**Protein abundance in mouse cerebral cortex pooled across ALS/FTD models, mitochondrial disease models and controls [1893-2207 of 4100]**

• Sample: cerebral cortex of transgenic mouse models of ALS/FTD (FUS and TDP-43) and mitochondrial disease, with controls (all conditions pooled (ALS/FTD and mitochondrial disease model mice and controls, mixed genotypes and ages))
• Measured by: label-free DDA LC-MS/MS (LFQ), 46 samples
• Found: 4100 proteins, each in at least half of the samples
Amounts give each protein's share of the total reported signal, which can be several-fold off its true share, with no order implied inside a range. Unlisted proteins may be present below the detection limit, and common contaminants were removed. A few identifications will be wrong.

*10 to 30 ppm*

| gene | protein |
| --- | --- |
| Abcb7 | Iron-sulfur clusters transporter ABCB7, mitochondrial |
| Abcd3 | ATP-binding cassette sub-family D member 3 |
| Abhd14b | Putative protein-lysine deacylase ABHD14B |
| Abhd16a | Phosphatidylserine lipase ABHD16A |
| Abhd6 | Monoacylglycerol lipase ABHD6 |
| Acads | Short-chain specific acyl-CoA dehydrogenase, mitochondrial |
| Acan | Aggrecan core protein |
| Actr10 | Actin-related protein 10 |
| Adcyap1r1 | Pituitary adenylate cyclase-activating polypeptide type I receptor |
| Afdn | Afadin |
| Agfg1 | Arf-GAP domain and FG repeat-containing protein 1 |
| Aip | AH receptor-interacting protein |
| Ak2 | Adenylate kinase 2, mitochondrial |
| Ak5 | Adenylate kinase isoenzyme 5 |
| Akr1e2 | 1,5-anhydro-D-fructose reductase |
| Akt3 | RAC-gamma serine/threonine-protein kinase |
| Amt | Aminomethyltransferase, mitochondrial |
| Anxa11 | Annexin A11 |
| Apeh | Acylamino-acid-releasing enzyme |
| Api5 | Apoptosis inhibitor 5 |
| Aplp2 | Amyloid beta precursor like protein 2 |
| Apoa4 | Apolipoprotein A-IV |
| Apod | Apolipoprotein D |
| Araf | Serine/threonine-protein kinase A-Raf |
| Arfgef1 | Brefeldin A-inhibited guanine nucleotide-exchange protein 1 |
| Arfgef2 | Brefeldin A-inhibited guanine nucleotide-exchange protein 2 |
| Arhgap32 | Rho GTPase-activating protein 32 |
| Arhgap35 | Rho GTPase-activating protein 35 |
| Arhgap44 | Rho GTPase-activating protein 44 |
| Arl6ip1 | ADP-ribosylation factor-like protein 6-interacting protein 1 |
| Armc10 | Armadillo repeat-containing protein 10 |
| Armc6 | Armadillo repeat-containing protein 6 |
| Arrb1 | Beta-arrestin-1 |
| Asah1 | Acid ceramidase |
| Asl | Argininosuccinate lyase |
| Asns | Asparagine synthetase [glutamine-hydrolyzing] |
| Atg7 | Ubiquitin-like modifier-activating enzyme ATG7 |
| Bag5 | BAG family molecular chaperone regulator 5 |
| Banf1 | Barrier-to-autointegration factor |
| Bcl2l13 | Bcl-2-like protein 13 |
| Bcs1l | Mitochondrial chaperone BCS1 |
| Bles03 | UPF0696 protein C11orf68 homolog |
| Bola1 | BolA-like protein 1 |
| Bpgm | Bisphosphoglycerate mutase |
| Braf | Serine/threonine-protein kinase B-raf |
| Bri3bp | BRI3-binding protein |
| Brinp1 | BMP/retinoic acid-inducible neural-specific protein 1 |
| Brsk2 | Serine/threonine-protein kinase BRSK2 |
| C3 | Complement C3 |
| Ca3 | Carbonic anhydrase 3 |
| Cacng3 | Voltage-dependent calcium channel gamma-3 subunit |
| Cacng8 | Voltage-dependent calcium channel gamma-8 subunit |
| Cadps2 | Calcium-dependent secretion activator 2 |
| Capn1 | Calpain-1 catalytic subunit |
| Cbr3 | Carbonyl reductase [NADPH] 3 |
| Ccny | Cyclin-Y |
| Cep170b | Centrosomal protein of 170 kDa protein B |
| Ces1c | Carboxylesterase 1C |
| Chl1 | Neural cell adhesion molecule L1-like protein |
| Chp1 | Calcineurin B homologous protein 1 |
| Cisd2 | CDGSH iron-sulfur domain-containing protein 2 |
| Clint1 | Clathrin interactor 1 |
| Clpp | ATP-dependent Clp protease proteolytic subunit, mitochondrial |
| Coro2a | Coronin-2A |
| Coro7 | Coronin-7 |
| Cpne1 | Copine-1 |
| Cpne7 | Copine-7 |
| Cpt1a | Carnitine O-palmitoyltransferase 1, liver isoform |
| Cracdl | Capping protein inhibiting regulator of actin like |
| Crat | Carnitine O-acetyltransferase |
| Creld1 | Protein disulfide isomerase Creld1 |
| Csnk1a1 | Casein kinase I isoform alpha |
| Csnk1e | Casein kinase I isoform epsilon |
| Ctnna1 | Catenin alpha-1 |
| Cttnbp2 | Cortactin-binding protein 2 |
| Cul4b | Cullin-4B |
| Cyb5r1 | NADH-cytochrome b5 reductase 1 |
| Cyth2 | Cytohesin-2 |
| Czib | CXXC motif containing zinc binding protein |
| Dad1 | Dolichyl-diphosphooligosaccharide--protein glycosyltransferase subunit DAD1 |
| Dag1 | Dystroglycan 1 |
| Dcps | m7GpppX diphosphatase |
| Dlgap1 | Disks large-associated protein 1 |
| Dnaja3 | DnaJ homolog subfamily A member 3, mitochondrial |
| Dnajb1 | DnaJ homolog subfamily B member 1 |
| Dock3 | Dedicator of cytokinesis protein 3 |
| Drg2 | Developmentally-regulated GTP-binding protein 2 |
| Dtna | Dystrobrevin |
| Dynlt3 | Dynein light chain Tctex-type 3 |
| Eif1 | Eukaryotic translation initiation factor 1 |
| Eif3d | Eukaryotic translation initiation factor 3 subunit D |
| Eif3g | Eukaryotic translation initiation factor 3 subunit G |
| Eif3h | Eukaryotic translation initiation factor 3 subunit H |
| Eif3i | Eukaryotic translation initiation factor 3 subunit I |
| Eif3m | Eukaryotic translation initiation factor 3 subunit M |
| Eipr1 | EARP and GARP complex-interacting protein 1 |
| Elmo2 | Engulfment and cell motility protein 2 |
| Emc1 | ER membrane protein complex subunit 1 |
| Ephx1 | Epoxide hydrolase 1 |
| Ephx2 | Bifunctional epoxide hydrolase 2 |
| Epn2 | Epsin 2 |
| Ergic1 | Endoplasmic reticulum-Golgi intermediate compartment protein 1 |
| Eri3 | ERI1 exoribonuclease 3 |
| Ethe1 | Persulfide dioxygenase ETHE1, mitochondrial |
| Exoc2 | Exocyst complex component 2 |
| Exoc3 | Exocyst complex component 3 |
| Exoc5 | Exocyst complex component 5 |
| Exoc8 | Exocyst complex component 8 |
| Faf2 | FAS-associated factor 2 |
| Fgg | Fibrinogen gamma chain |
| Flna | Filamin-A |
| Flnb | Filamin-B |
| Fn3krp | Ketosamine-3-kinase |
| Gaa | Lysosomal alpha-glucosidase |
| Gak | Cyclin-G-associated kinase |
| Gatd1 | Glutamine amidotransferase-like class 1 domain-containing protein 1 |
| Gclc | Glutamate--cysteine ligase catalytic subunit |
| Gclm | Glutamate--cysteine ligase regulatory subunit |
| Gdpd1 | Lysophospholipase D GDPD1 |
| Gfm1 | Elongation factor G, mitochondrial |
| Gnb4 | Guanine nucleotide-binding protein subunit beta-4 |
| Gnpda2 | Glucosamine-6-phosphate deaminase 2 |
| Gstk1 | Glutathione S-transferase kappa 1 |
| Guk1 | Guanylate kinase |
| H1-2 | Histone H1.2 |
| Hmgcl | Hydroxymethylglutaryl-CoA lyase, mitochondrial |
| Hnrnpf | Heterogeneous nuclear ribonucleoprotein F |
| Hsbp1 | Heat shock factor-binding protein 1 |
| Hsd17b11 | Estradiol 17-beta-dehydrogenase 11 |
| Hsdl1 | Inactive hydroxysteroid dehydrogenase-like protein 1 |
| Inpp5a | Inositol polyphosphate-5-phosphatase A |
| Irgq | Immunity-related GTPase family Q protein |
| Ist1 | IST1 homolog |
| Isyna1 | Inositol-3-phosphate synthase 1 |
| Itgb1 | Integrin beta-1 |
| Kalrn | Kalirin |
| Katnb1 | Katanin p80 WD40 repeat-containing subunit B1 |
| Kpna1 | Importin subunit alpha-5 |
| Kpna3 | Importin subunit alpha-4 |
| Kpna4 | Importin subunit alpha-3 |
| Ktn1 | Kinectin |
| Lamp2 | Lysosome-associated membrane glycoprotein 2 |
| Lclat1 | Lysocardiolipin acyltransferase 1 |
| Llgl1 | Lethal(2) giant larvae protein homolog 1 |
| Lman2 | Vesicular integral-membrane protein VIP36 |
| Lnpk | Endoplasmic reticulum junction formation protein lunapark |
| Lrpap1 | Alpha-2-macroglobulin receptor-associated protein |
| Lrrc4b | Leucine-rich repeat-containing protein 4B |
| M6pr | Cation-dependent mannose-6-phosphate receptor |
| Magi1 | Membrane-associated guanylate kinase, WW and PDZ domain-containing protein 1 |
| Manf | Mesencephalic astrocyte-derived neurotrophic factor |
| Map2k6 | Dual specificity mitogen-activated protein kinase kinase 6 |
| Mecr | Enoyl-[acyl-carrier-protein] reductase, mitochondrial |
| Micu3 | Calcium uptake protein 3, mitochondrial |
| Mien1 | Migration and invasion enhancer 1 |
| Mlf2 | Myeloid leukemia factor 2 |
| Mob4 | MOB-like protein phocein |
| Mpp1 | 55 kDa erythrocyte membrane protein |
| Mpp3 | MAGUK p55 subfamily member 3 |
| Mtatp6 | ATP synthase F(0) complex subunit a |
| Myh1 | Myosin-1 |
| Myh3 | Myosin-3 |
| Myl11 | Myosin regulatory light chain 11 |
| Nans | N-acetylneuraminate-9-phosphate synthase |
| Ncln | BOS complex subunit NCLN |
| Neb | Nebulin |
| Nedd4 | E3 ubiquitin-protein ligase NEDD4 |
| Nedd4l | E3 ubiquitin-protein ligase NEDD4-like |
| Nipsnap3b | Protein NipSnap homolog 3B |
| Nit1 | Deaminated glutathione amidase |
| Nit2 | Omega-amidase NIT2 |
| Nmral1 | NmrA-like family domain-containing protein 1 |
| Nploc4 | Nuclear protein localization protein 4 homolog |
| Nudt2 | Bis(5'-nucleosyl)-tetraphosphatase [asymmetrical] |
| Nudt21 | Cleavage and polyadenylation specificity factor subunit 5 |
| Opa3 | Optic atrophy 3 protein homolog |
| Oplah | 5-oxoprolinase |
| Osbpl8 | Oxysterol-binding protein-related protein 8 |
| Pabpc4 | Polyadenylate-binding protein |
| Pak3 | Serine/threonine-protein kinase PAK 3 |
| Pakap | PALM2-AKAP2 fusion protein |
| Pdcd10 | Programmed cell death protein 10 |
| Pdp1 | [Pyruvate dehydrogenase [acetyl-transferring]]-phosphatase 1, mitochondrial |
| Pdpr | Pyruvate dehydrogenase phosphatase regulatory subunit, mitochondrial |
| Pef1 | Peflin |
| Pfdn1 | Prefoldin subunit 1 |
| Pfdn6 | Prefoldin subunit 6 |
| Pgam5 | Serine/threonine-protein phosphatase PGAM5, mitochondrial |
| Pgrmc2 | Membrane-associated progesterone receptor component 2 |
| Pgs1 | CDP-diacylglycerol--glycerol-3-phosphate 3-phosphatidyltransferase, mitochondrial |
| Phka1 | Phosphorylase b kinase regulatory subunit alpha, skeletal muscle isoform |
| Pik3r1 | Phosphatidylinositol 3-kinase regulatory subunit alpha |
| Pip4k2c | Phosphatidylinositol 5-phosphate 4-kinase type-2 gamma |
| Pithd1 | PITH domain-containing protein 1 |
| Pitrm1 | Presequence protease, mitochondrial |
| Pkp4 | Plakophilin-4 |
| Plcl2 | Inactive phospholipase C-like protein 2 |
| Plin3 | Perilipin-3 |
| Plxna1 | Plexin-A1 |
| Plxnb1 | Plexin-B1 |
| Pmm1 | Phosphomannomutase 1 |
| Pnpt1 | Polyribonucleotide nucleotidyltransferase 1, mitochondrial |
| Ppif | Peptidyl-prolyl cis-trans isomerase F, mitochondrial |
| Ppp1r12a | Protein phosphatase 1 regulatory subunit 12A |
| Ppp1r21 | Protein phosphatase 1 regulatory subunit 21 |
| Ppp2r5a | Serine/threonine-protein phosphatase 2A 56 kDa regulatory subunit alpha isoform |
| Prmt5 | Protein arginine N-methyltransferase 5 |
| Prrt3 | Proline-rich transmembrane protein 3 |
| Ptges2 | Prostaglandin E synthase 2 |
| Ptgr2 | Prostaglandin reductase 2 |
| Ptk2 | Focal adhesion kinase 1 |
| Ptpn23 | Tyrosine-protein phosphatase non-receptor type 23 |
| Ptpra | Receptor-type tyrosine-protein phosphatase alpha |
| Pycr3 | Pyrroline-5-carboxylate reductase 3 |
| Rab11fip5 | Rab11 family-interacting protein 5 |
| Rab23 | Ras-related protein Rab-23 |
| Rab31 | Ras-related protein Rab-31 |
| Rab4a | Ras-related protein Rab-4A |
| Rab5b | Ras-related protein Rab-5B |
| Rabep1 | Rab GTPase-binding effector protein 1 |
| Rabgap1 | Rab GTPase-activating protein 1 |
| Rad50 | DNA repair protein RAD50 |
| Rangap1 | Ran GTPase-activating protein 1 |
| Rasgrf2 | Ras-specific guanine nucleotide-releasing factor 2 |
| Rbm25 | RNA-binding protein 25 |
| Rbm39 | RNA-binding protein 39 |
| Rgs7bp | Regulator of G-protein signaling 7-binding protein |
| Rmdn3 | Regulator of microtubule dynamics protein 3 |
| Romo1 | Reactive oxygen species modulator 1 |
| Rpl37a | Large ribosomal subunit protein eL43 |
| Rpl38 | Large ribosomal subunit protein eL38 |
| Rragc | Ras-related GTP-binding protein C |
| S100a13 | Protein S100-A13 |
| Sar1a | Small COPII coat GTPase SAR1A |
| Sarnp | SAP domain-containing ribonucleoprotein |
| Scfd1 | Sec1 family domain-containing protein 1 |
| Sdr39u1 | Epimerase family protein SDR39U1 |
| Sec13 | Protein SEC13 homolog |
| Sez6l2 | Seizure 6-like protein 2 |
| Sf3b1 | Splicing factor 3B subunit 1 |
| Sh3glb1 | Endophilin-B1 |
| Shisa7 | Protein shisa-7 |
| Shmt2 | Serine hydroxymethyltransferase, mitochondrial |
| Shroom2 | Protein Shroom2 |
| Sik3 | Serine/threonine-protein kinase SIK3 |
| Sipa1l1 | Signal-induced proliferation-associated 1-like protein 1 |
| Slc13a3 | Na(+)/dicarboxylate cotransporter 3 |
| Slc25a10 | Mitochondrial dicarboxylate carrier |
| Slc25a20 | Mitochondrial carnitine/acylcarnitine carrier protein |
| Slc25a51 | Mitochondrial nicotinamide adenine dinucleotide transporter SLC25A51 |
| Slc4a1 | Band 3 anion transport protein |
| Slc7a14 | Solute carrier family 7 member 14 |
| Slc9a1 | Sodium/hydrogen exchanger 1 |
| Slc9a6 | Sodium/hydrogen exchanger 6 |
| Smap2 | Stromal membrane-associated protein 2 |
| Snrpb2 | U2 small nuclear ribonucleoprotein B'' |
| Snrpd1 | Small nuclear ribonucleoprotein Sm D1 |
| Snrpg | Small nuclear ribonucleoprotein G |
| Snta1 | Alpha-1-syntrophin |
| Snx4 | Sorting nexin-4 |
| Sord | Sorbitol dehydrogenase |
| Sort1 | Sortilin |
| Srgap2 | SLIT-ROBO Rho GTPase-activating protein 2 |
| Srrm2 | Serine/arginine repetitive matrix protein 2 |
| Srsf4 | Serine/arginine-rich splicing factor 4 |
| Ssr4 | Translocon-associated protein subunit delta |
| Stk24 | Serine/threonine-protein kinase 24 |
| Stt3b | Dolichyl-diphosphooligosaccharide--protein glycosyltransferase subunit STT3B |
| Stum | Protein stum homolog |
| Susd2 | Sushi domain-containing protein 2 |
| Sypl1 | Synaptophysin like 1 |
| Syt12 | Synaptotagmin-12 |
| Syt3 | Synaptotagmin-3 |
| Tanc2 | Protein TANC2 |
| Tars3 | Threonine--tRNA ligase 2, cytoplasmic |
| Tbca | Tubulin-specific chaperone A |
| Tceal3 | Transcription elongation factor A protein-like 3 |
| Tenm3 | Teneurin-3 |
| Tf | Serotransferrin |
| Them6 | Protein THEM6 |
| Timm10 | Mitochondrial import inner membrane translocase subunit Tim10 |
| Tmed7 | Transmembrane emp24 domain-containing protein 7 |
| Tmem163 | Transmembrane protein 163 |
| Tmem35a | Novel acetylcholine receptor chaperone |
| Tmod1 | Tropomodulin-1 |
| Tmsb10 | Thymosin beta-10 |
| Tnpo2 | Transportin-2 |
| Tom1 | Target of Myb1 membrane trafficking protein |
| Tomm34 | Mitochondrial import receptor subunit TOM34 |
| Tomm5 | Mitochondrial import receptor subunit TOM5 homolog |
| Tpm2 | Tropomyosin beta chain |
| Tra2b | Transformer-2 protein homolog beta |
| Tsg101 | Tumor susceptibility gene 101 protein |
| Tsnax | Translin-associated protein X |
| Tsr2 | Pre-rRNA-processing protein TSR2 homolog |
| Ttll12 | Tubulin--tyrosine ligase-like protein 12 |
| Tuba8 | Tubulin alpha-8 chain |
| Uba5 | Ubiquitin-like modifier-activating enzyme 5 |
| Uba6 | Ubiquitin-like modifier-activating enzyme 6 |
| Ubap2l | Ubiquitin-associated protein 2-like |
| Ube2i | SUMO-conjugating enzyme UBC9 |
| Uchl5 | Ubiquitin carboxyl-terminal hydrolase isozyme L5 |
| Ufd1 | Ubiquitin recognition factor in ER-associated degradation protein 1 |
| Ufm1 | Ubiquitin-fold modifier 1 |
| Vgf | Neurosecretory protein VGF |
| Vps28 | Vacuolar protein sorting-associated protein 28 homolog |
| Vps4a | Vacuolar protein sorting-associated protein 4A |
| Vps53 | Vacuolar protein sorting-associated protein 53 homolog |
| Vwa8 | von Willebrand factor A domain-containing protein 8 |
| Wasf3 | Actin-binding protein WASF3 |
| Wdr44 | WD repeat-containing protein 44 |
| Wdr48 | WD repeat-containing protein 48 |
| Wfs1 | Wolframin |
| Wnk2 | Serine/threonine-protein kinase WNK2 |
| Zc2hc1a | Zinc finger C2HC domain-containing protein 1A |